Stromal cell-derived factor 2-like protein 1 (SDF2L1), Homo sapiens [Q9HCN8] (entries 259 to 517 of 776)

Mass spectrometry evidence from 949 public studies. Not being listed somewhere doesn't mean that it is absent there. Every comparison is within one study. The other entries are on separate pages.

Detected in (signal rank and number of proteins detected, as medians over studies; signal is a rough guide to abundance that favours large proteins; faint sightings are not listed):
• HEK293T cells (Homo sapiens with Severe acute respiratory syndrome coronavirus 2); no. 2100 of 5200 (1 study)
• cardiac endothelial cells; no. 2700 of 8400 (1 study)
• peripheral blood leukemia cells; no. 2200 of 5600 (3 studies, 2100 to 2500)
• HBLAK cells; no. 1500 of 2400 (1 study)
• trophoblast stem cells; no. 2100 of 5200 (2 studies, 1700 to 2600)
• IGROV1 cells; no. 2100 of 5200 (1 study)
• alveolar type 2 epithelial cells; no. 1500 of 2600 (1 study)
• KBM-7 cells; no. 2600 of 7500 (1 study)
• peripheral blood AML blasts; no. 2200 of 5500 (1 study)
• HPDE cells; no. 1500 of 2500 (1 study)
• trophectoderm-like cells; no. 2800 of 8600 (1 study)
• skin fibroblasts; no. 2000 of 4500 (6 studies, 1600 to 2500)
• OCI-AML5 cells; no. 2300 of 5900 (1 study)
• lung endothelial cells; no. 2800 of 8500 (1 study)
• monocytes; no. 1600 of 3000 (3 studies, 1600 to 1700)
• peripheral blood leukocytes; no. 1900 of 4100 (1 study)
• colon; no. 2000 of 4600 (4 studies, 630 to 2600)
• HEL92.1.7 cells; no. 2300 of 5800 (1 study)
• SW620 cells; no. 2500 of 6700 (4 studies, 1600 to 2600)
• myoblasts; no. 1700 of 3400 (1 study)
• NT2 cells; no. 2400 of 6100 (2 studies, 1100 to 3600)
• Expi293F cells; no. 1800 of 3400 (1 study)
• gastric cancer cell lines; no. 2600 of 7500 (1 study)
• CD8+ CAR-T cells; no. 2400 of 6400 (1 study)
• cytotrophoblast progenitor cells; no. 1600 of 2900 (1 study)
• NCH82 cells; no. 1500 of 2600 (1 study)
• enteroids; no. 2400 of 6300 (1 study)
• GAMG cells; no. 2500 of 6600 (1 study)
• AC16 cells; no. 2500 of 6500 (2 studies, 2200 to 2700)
• brain endothelial cells; no. 2800 of 8500 (1 study)
• 293T cells; no. 2200 of 5400 (2 studies, 2000 to 2500)
• CaOV3 cells; no. 2200 of 5000 (1 study)
• HFFF2 cells (Homo sapiens with Human betaherpesvirus 5); no. 2500 of 6800 (1 study)
• H1299 cells; no. 2600 of 7300 (3 studies, 2500 to 4300)
• hepatocyte spheroids; no. 1700 of 3200 (3 studies, 1500 to 2100)
• SK-OV-3 cells; no. 1900 of 3900 (3 studies, 360 to 3100)
• skin mast cells; no. 1700 of 2900 (1 study)
• exocrine pancreas; no. 2400 of 5800 (2 studies, 980 to 3800)
• lung adenocarcinoma cells; no. 2600 of 7100 (2 studies, 1700 to 3500)
• EBC-1 cells; no. 2200 of 5000 (2 studies, 1100 to 3300)
• thyroid gland; no. 2000 of 4100 (2 studies)
• PNT1A cells; no. 2300 of 5300 (1 study)
• HT-29 cells; no. 2600 of 7100 (6 studies, 1400 to 4500)
• U251 cells; no. 2300 of 5400 (1 study)
• articular chondrocytes; no. 2700 of 7200 (1 study)
• pericytes (Homo sapiens with Severe acute respiratory syndrome coronavirus 2); no. 2500 of 6500 (1 study)
• HPAF-II cells; no. 1800 of 3400 (2 studies, 850 to 2800)
• fibroblasts; no. 2600 of 6800 (5 studies, 1100 to 3800)
• Huh1 cells; no. 2400 of 5900 (2 studies, 2200 to 2600)
• Hs 578T cells; no. 2400 of 5800 (1 study)
• T24 cells; no. 1700 of 3000 (3 studies, 1200 to 4100)
• fibroblasts (Homo sapiens with Human betaherpesvirus 5); no. 2600 of 6900 (1 study)
• SH-SY5Y cells; no. 2700 of 7100 (11 studies, middle half 1800 to 3200)
• LGG275 astrocytoma cells; no. 2300 of 5300 (1 study)
• cultured cancer cells; no. 2900 of 8300 (1 study)
• C3A cells; no. 1900 of 3400 (1 study)
• PC-3 cells; no. 2400 of 5800 (8 studies, middle half 2000 to 2800)
• skin; no. 2300 of 5200 (3 studies, 1400 to 3600)
• internal thoracic artery endothelial cells; no. 1700 of 3000 (1 study)
• mobilized peripheral blood CD34+ cells; no. 2900 of 8300 (1 study)
• CFPAC-1 cells; no. 1500 of 2300 (1 study)
• HK-2 cells; no. 2200 of 4600 (2 studies, 1500 to 2900)
• pancreatic islets; no. 2100 of 4100 (2 studies, 1100 to 3000)
• ileum; no. 1900 of 3500 (1 study)
• aortic valve; no. 2000 of 3800 (1 study)
• SK-N-SH cells (Homo sapiens with Japanese encephalitis virus); no. 1800 of 3200 (1 study)
• OCI-AML3 cells; no. 2100 of 4300 (3 studies, 2100 to 2900)
• MRC-5 cells (Homo sapiens with Simian adenovirus Y25 with Severe acute respiratory syndrome coronavirus 2); no. 2500 of 5900 (1 study)
• vertebra; no. 2400 of 5700 (1 study)
• PANC-1 and stellate cell co-culture; no. 1500 of 2200 (1 study)
• HMEC-1 cells; no. 1900 of 3300 (1 study)
• CD34+ hematopoietic stem/progenitor cells; no. 2700 of 7000 (1 study)
• U2OS cells; no. 2400 of 5400 (17 studies, middle half 1400 to 3100)
• endothelial colony forming cells; no. 3000 of 8300 (1 study)
• dermal fibroblasts; no. 2400 of 5300 (8 studies, middle half 1800 to 2900)
• A549 cells; no. 2600 of 6400 (17 studies, middle half 2300 to 3800)
• endometrium; no. 2000 of 4000 (1 study)
• WM239A cells; no. 2800 of 7200 (1 study)
• teratoma; no. 1900 of 3400 (1 study)
• TEX cells; no. 2700 of 6800 (1 study)
• HPB-ALL cells; no. 1900 of 3200 (1 study)
• aortic endothelial cells; no. 2600 of 6100 (2 studies, 2400 to 2700)
• SK-N-SH cells (Homo sapiens with West Nile virus); no. 1900 of 3200 (1 study)
• myotubes; no. 1700 of 2500 (1 study)
• ovarian tumor; no. 2800 of 7300 (3 studies, 2800 to 3300)
• MDA-MB-468 cells; no. 2900 of 7400 (2 studies, 2400 to 3300)
• trophectoderm stem cells; no. 1800 of 3000 (1 study)
• JHOC-5 cells; no. 2700 of 6900 (2 studies, 2600 to 2900)
• brain microvascular endothelial cells; no. 2600 of 5900 (2 studies, 2400 to 2800)
• cardiac fibroblasts; no. 2100 of 3900 (1 study)
• HGEK-16 gingival keratinocytes; no. 1900 of 3100 (1 study)
• colon mucosa; no. 2300 of 4600 (2 studies, 1700 to 2800)
• bladder cancer cell lines; no. 2300 of 4900 (1 study)
• HEK293A cells; no. 2200 of 4400 (1 study)
• monocytes (Homo sapiens with Zika virus); no. 1800 of 2800 (1 study)
• urinary bladder; no. 2300 of 4600 (1 study)
• MCF7 and T47D cells; no. 2900 of 7400 (1 study)
• pericytes (Homo sapiens with Human immunodeficiency virus 1 with Severe acute respiratory syndrome coronavirus 2); no. 2700 of 6500 (1 study)
• U1 cells (Homo sapiens with Human immunodeficiency virus 1); no. 2700 of 6400 (1 study)
• prostate cancer organoids; no. 2800 of 7100 (1 study)
• LM3 cells; no. 2400 of 5300 (1 study)
• diffuse intrinsic pontine glioma cells; no. 1900 of 3300 (1 study)
• blood neutrophils; no. 2100 of 4000 (5 studies, 1600 to 2400)
• iPSC-derived myoblasts; no. 2600 of 5700 (1 study)
• KM12 cells; no. 2500 of 5500 (2 studies, 2100 to 2900)
• bone marrow mesenchymal progenitor cells; no. 2000 of 3500 (1 study)
• CD34+ bone marrow cells; no. 2200 of 4100 (1 study)
• keratinocytes; no. 2200 of 4200 (5 studies, 970 to 2700)
• RKO cells; no. 2600 of 5900 (5 studies, 2200 to 3400)
• A549 cells (Homo sapiens with Human adenovirus C serotype 5); no. 2500 of 5600 (1 study)
• P12-ICHIKAWA cells; no. 2000 of 3300 (1 study)
• HPAC cells; no. 2200 of 4300 (2 studies, 1600 to 2900)
• MCF7-TR cells; no. 1900 of 3100 (1 study)
• U937 cells; no. 2600 of 5800 (5 studies, 1800 to 3600)
• SUM159PT cells; no. 2600 of 6000 (4 studies, 1500 to 3900)
• tumor; no. 2700 of 6200 (1 study)
• DKFZ-BT40 cells; no. 2600 of 5600 (1 study)
• memory T cells; no. 2500 of 5500 (1 study)
• myoblasts (Homo sapiens with Zika virus); no. 2000 of 3300 (1 study)
• A549 cells (Homo sapiens with Severe acute respiratory syndrome coronavirus 2); no. 2600 of 6000 (2 studies, 2300 to 3000)
• HPNE cells; no. 2400 of 4900 (1 study)
• SK-HEP-1 cells; no. 2100 of 3600 (1 study)
• metastatic pancreatic ductal adenocarcinoma tumor; no. 2900 of 7000 (1 study)
• cancer cell lines; no. 2900 of 7300 (1 study)
• tumor pericytes; no. 2600 of 5600 (1 study)
• stratum corneum; no. 2000 of 3500 (1 study)
• SK-N-SH cells; no. 2000 of 3300 (1 study)
• regulatory T cells; no. 1900 of 3100 (1 study)
• neural progenitor cells; no. 2900 of 7300 (3 studies, 790 to 4200)
• HGEK-16 gingival keratinocytes (Homo sapiens with Aggregatibacter aphrophilus); no. 2000 of 3300 (1 study)
• H4 neuroglioma cells; no. 2000 of 3500 (1 study)
• endothelial cells; no. 2300 of 4300 (1 study)
• retinal pigment epithelium; no. 2900 of 7100 (1 study)
• C-28/I2 cells; no. 2100 of 3800 (1 study)
• olfactory neuroepithelial cells; no. 1900 of 2900 (1 study)
• MOLT-4 cells; no. 2600 of 5600 (2 studies, 2500 to 2700)
• temporal artery; no. 2300 of 4200 (1 study)
• KMS-34 cells; no. 2400 of 4700 (1 study)
• HGEK-16 gingival keratinocytes (Homo sapiens with Aggregatibacter aphrophilus with Aggregatibacter actinomycetemcomitans); no. 2000 of 3300 (1 study)
• induced pluripotent stem cells; no. 3100 of 7800 (11 studies, middle half 2500 to 3300)
• Caco-2 cells; no. 2400 of 4500 (3 studies, 2300 to 2500)
• THP-1 macrophages (Homo sapiens with Vaccinia virus); no. 3000 of 7200 (1 study)
• neural stem cells; no. 3200 of 8400 (2 studies, 1900 to 4500)
• HBEC3-KT cells; no. 2400 of 4600 (1 study)
• D283 Med cells; no. 3400 of 9600 (1 study)
• patient-derived glioblastoma cells; no. 2300 of 4100 (1 study)
• ACHN cells; no. 2100 of 3400 (1 study)
• pleura; no. 2600 of 5500 (1 study)
• pelvis; no. 2600 of 5400 (1 study)
• skin organoid epidermis; no. 3000 of 7100 (1 study)
• granulosa cells; no. 2200 of 4000 (2 studies, 1700 to 2800)
• iPSC-derived midbrain dopaminergic neurons; no. 2900 of 6800 (2 studies, 2400 to 3500)
• activated CD4+ T cells; no. 2100 of 3400 (1 study)
• A375R cells; no. 2700 of 5600 (1 study)
• SW48 cells; no. 2100 of 3400 (1 study)
• Caco-2 cells (Homo sapiens with Severe acute respiratory syndrome coronavirus 2); no. 2600 of 5100 (4 studies, 2200 to 3300)
• iPSC-derived retinal pigment epithelium; no. 3100 of 7600 (1 study)
• UM-UC-3 cells; no. 2300 of 4100 (2 studies, 2100 to 2500)
• A549-hACE2 cells (Homo sapiens with Severe acute respiratory syndrome coronavirus 2); no. 2900 of 6700 (1 study)
• NBL-S cells; no. 2200 of 3900 (1 study)
• cultured adipocytes; no. 2800 of 6000 (1 study)
• bone marrow stromal stem cells; no. 2200 of 3700 (1 study)
• intracellular in epithelial cells (Pseudomonas aeruginosa with Homo sapiens); no. 2400 of 4200 (1 study)
• GSC456 glioblastoma stem cells; no. 3100 of 7000 (1 study)
• A549-hACE2 cells; no. 3000 of 6700 (1 study)
• ECRF24 cells; no. 2100 of 3300 (1 study)
• subcutaneous adipose tissue; no. 2300 of 3900 (1 study)
• proximal tubular epithelial cells; no. 2900 of 6400 (1 study)
• chronic lymphocytic leukemia cells; no. 2300 of 4000 (2 studies, 2000 to 2700)
• bone marrow mesenchymal stem cells; no. 2700 of 5500 (2 studies, 1600 to 3900)
• SW480 cells; no. 3100 of 6900 (7 studies, 2000 to 3300)
• NLF cells; no. 2200 of 3600 (1 study)
• A375 cells; no. 2900 of 6200 (10 studies, middle half 2500 to 3100)
• OVSAHO cells; no. 2600 of 5000 (1 study)
• pancreatic tumor epithelium; no. 2100 of 3200 (1 study)
• placenta barrier model; no. 3100 of 7000 (1 study)
• CHME3 cells; no. 2300 of 3800 (1 study)
• pericytes; no. 3000 of 6500 (1 study)
• oral squamous cell carcinoma; no. 2500 of 4600 (1 study)
• kidney; no. 2500 of 4700 (2 studies, 1800 to 3300)
• liver sinusoidal endothelial cells; no. 3100 of 6800 (1 study)
• rectal cancer; no. 2400 of 4000 (1 study)
• OECM-1 cells; no. 3000 of 6700 (1 study)
• epithelial cells; no. 2000 of 2900 (1 study)
• HFFF-TERT fibroblasts (Homo sapiens with human cytomegalovirus); no. 3200 of 7300 (1 study)
• QBI-293 cells; no. 3200 of 7000 (1 study)
• embryonic stem cells; no. 3200 of 7200 (5 studies, 2300 to 5400)
• HFF-1 cells (Homo sapiens with Human betaherpesvirus 5); no. 2700 of 5100 (1 study)
• VCaP cells; no. 3000 of 6300 (2 studies, 2400 to 3600)
• Ewing sarcoma xenograft tumors (Homo sapiens with Mus musculus); no. 2800 of 5600 (1 study)
• A549-ACE2 cells (Homo sapiens with Severe acute respiratory syndrome-related coronavirus); no. 2900 of 5700 (1 study)
• olfactory mucosa; no. 2200 of 3300 (1 study)
• MCF10A cells; no. 3300 of 7300 (4 studies, 1500 to 3800)
• SK-MEL-2 cells; no. 3100 of 6600 (1 study)
• RPE1 cells; no. 2700 of 5100 (2 studies, 2500 to 3000)
• MRC-5 cells; no. 2600 of 4700 (2 studies, 2300 to 3000)
• A549 cells (Homo sapiens with Influenza A virus); no. 3200 of 7100 (4 studies, 2800 to 3800)
• Caki-1 cells; no. 2200 of 3400 (1 study)
• hepatic stellate cells; no. 3100 of 6400 (1 study)
• BT-474 cells; no. 3400 of 8000 (2 studies, 2900 to 4000)
• A549-ACE2 cells; no. 2900 of 5700 (3 studies, 1500 to 4300)
• intermediate monocytes; no. 2500 of 4100 (1 study)
• MIA PaCa-2 cells; no. 3000 of 6100 (7 studies, 1500 to 4600)
• lentoid bodies; no. 3600 of 8700 (1 study)
• MDA-MB-231 cells; no. 2800 of 5100 (15 studies, middle half 2400 to 3400)
• JJN-3 cells; no. 3600 of 8400 (1 study)
• iPSC-derived astrocytes (Homo sapiens with JC polyomavirus); no. 3400 of 7600 (1 study)
• SCC-25 cells; no. 2200 of 3300 (1 study)
• HGEK-16 gingival keratinocytes (Homo sapiens with Aggregatibacter actinomycetemcomitans); no. 2200 of 3300 (1 study)
• peripheral blood mononuclear cells; no. 3000 of 6100 (4 studies, 1500 to 3600)
• induced hepatocytes; no. 3000 of 5900 (1 study)
• MKL-1 cells (Homo sapiens with Merkel cell polyomavirus); no. 2400 of 3900 (1 study)
• skull; no. 2800 of 5100 (1 study)
• SNU-387 cells; no. 3100 of 6300 (2 studies, 2900 to 3300)
• NB1 cells; no. 3600 of 8300 (2 studies, 2800 to 4400)
• tonsil; no. 2800 of 5000 (1 study)
• iPSC-derived cardiac cells; no. 3200 of 6800 (1 study)
• cardiac organoids; no. 3200 of 6600 (1 study)
• BJ-5ta cells; no. 3200 of 6400 (1 study)
• ABC-1 cells; no. 2300 of 3300 (1 study)
• WaGa cells (Homo sapiens with Merkel cell polyomavirus); no. 2500 of 4000 (1 study)
• low-grade serous ovarian carcinoma cell lines; no. 2900 of 5500 (1 study)
• interventricular septum; no. 2900 of 5400 (1 study)
• colorectal cancer organoid cells; no. 2700 of 4700 (2 studies, 1900 to 3500)
• hepatic progenitor cells; no. 2300 of 3400 (1 study)
• MEG-01 cells; no. 3400 of 7300 (2 studies, 3100 to 3700)
• HFF-1 cells; no. 2900 of 5400 (3 studies, 1500 to 2900)
• QH cells; no. 2400 of 3500 (1 study)
• soleus muscle; no. 3100 of 5800 (1 study)
• testis; no. 3100 of 5700 (1 study)
• kidney tubular epithelial cells; no. 3900 of 9200 (1 study)
• adrenal gland; no. 2900 of 4900 (2 studies, 2300 to 3400)
• bone marrow mesenchymal stromal cells; no. 2800 of 4800 (2 studies, 2500 to 3200)
• NCI-H929 cells; no. 3800 of 8500 (1 study)
• T-REx-293 cells; no. 3400 of 7100 (2 studies, 3300 to 3600)
• DU145 cells; no. 3200 of 6200 (2 studies, 2700 to 3800)
• transplanted colon organoids; no. 3300 of 6700 (1 study)
• neurons; no. 3100 of 5800 (1 study)
• VL-17A cells; no. 3200 of 6100 (1 study)
• NIH:OVCAR-3 cells; no. 2900 of 4900 (1 study)
• naive T cells; no. 3000 of 5400 (1 study)
• foreskin fibroblasts; no. 3500 of 7200 (1 study)
• choroid plexus organoids; no. 3300 of 6300 (1 study)
• exocrine pancreas parenchyma; no. 3200 of 5900 (1 study)
• A-498 cells; no. 3600 of 7400 (1 study)
• BT-20 cells; no. 3200 of 6000 (2 studies, 2700 to 3800)
• CD4+ CAR-T cells; no. 3000 of 5100 (1 study)
• colon goblet cells; no. 3400 of 6800 (1 study)
• AsPC-1 cells; no. 3100 of 5300 (2 studies, 2800 to 3300)
• 1BR3-hTERT cells; no. 3600 of 7400 (1 study)
• LS1034 cells; no. 3700 of 7900 (1 study)
• luminal progenitor cells; no. 3200 of 5800 (1 study)
• double-positive cells; no. 3200 of 5800 (1 study)
• MelJuSo cells; no. 3400 of 6700 (1 study)
• HFFF-TERT fibroblasts (Homo sapiens with Human betaherpesvirus 5); no. 3500 of 7000 (2 studies, 3400 to 3600)
• SK-N-BE(2) cells; no. 3300 of 6000 (1 study)
• esophagus; no. 3300 of 5900 (2 studies, 2600 to 4000)
• LNCaP AI cells; no. 3500 of 6700 (1 study)
• A549-ACE2 cells (Homo sapiens with Severe acute respiratory syndrome coronavirus 2); no. 3200 of 5700 (3 studies, 1600 to 4200)